# ARM repeat superfamily protein (At5g06120), Arabidopsis thaliana

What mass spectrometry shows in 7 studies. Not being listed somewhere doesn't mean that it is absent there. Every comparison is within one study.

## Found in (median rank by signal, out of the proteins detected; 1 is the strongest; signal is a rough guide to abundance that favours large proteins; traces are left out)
  seed | no. 2500 of 7800 (1 study)
  mature pollen | no. 1800 of 3700 (1 study)
  whole plant | no. 3100 of 8500 (2 studies, 2700 to 3400)
  root | no. 3000 of 7100 (2 studies, 2900 to 3100)

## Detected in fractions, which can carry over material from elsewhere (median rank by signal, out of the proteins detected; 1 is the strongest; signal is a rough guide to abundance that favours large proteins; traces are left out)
  seed, polysomes | no. 1700 of 6400 (1 study)
  seed, monosomes | no. 1800 of 6300 (1 study)

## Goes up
  imbibed (48 h) vs after-ripened seeds, monosomal fraction, in seeds of Arabidopsis thaliana accession Cvi-0: 5.3-fold (n=3)
  nitrogen starvation vs control with nitrogen, in atg8 nine-gene mutant, in Arabidopsis thaliana plants: 1.5-fold (n=4)